Title: LOC100780778, ATP synthase F1 complex delta/epsilon subunit N-terminal domain-containing protein in Glycine max

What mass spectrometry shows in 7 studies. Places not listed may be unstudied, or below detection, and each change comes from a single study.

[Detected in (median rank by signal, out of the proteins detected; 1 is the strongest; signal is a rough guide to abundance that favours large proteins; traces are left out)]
• tempeh (microbial community with Glycine max) [rank 300 of 1100 (1 study)]
• radicle [rank 570 of 3100 (1 study)]
• leaf [rank 930 of 4500 (2 studies, 860 to 1000)]
• seed [rank 960 of 3500 (1 study)]
• alternative protein food [rank 1100 of 4300 (1 study)]
• root [rank 2300 of 5500 (1 study)]